Drosophila melanogaster Uncharacterized protein, isoform G (CG5741)

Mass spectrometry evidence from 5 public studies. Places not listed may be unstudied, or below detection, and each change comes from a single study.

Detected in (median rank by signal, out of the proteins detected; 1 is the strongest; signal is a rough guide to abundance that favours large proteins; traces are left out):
  testis  no. 2800 of 5700 (1 study)
  head  no. 2900 of 5800 (2 studies, 2200 to 3600)

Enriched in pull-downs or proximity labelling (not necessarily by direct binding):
  anti-GFP pull-downs from Drosophila S2 cells vs anti-GFP pull-downs from Drosophila S2 cells expressing GFP | detour:GFP pull-down vs GFP alone | quantified only in detour:GFP (n=3)
  streptavidin pull-downs of biotinylated proteins from Drosophila S2 cells | dSTING-MiniTurbo pull-down vs EGFP control | 8.6-fold (n=6)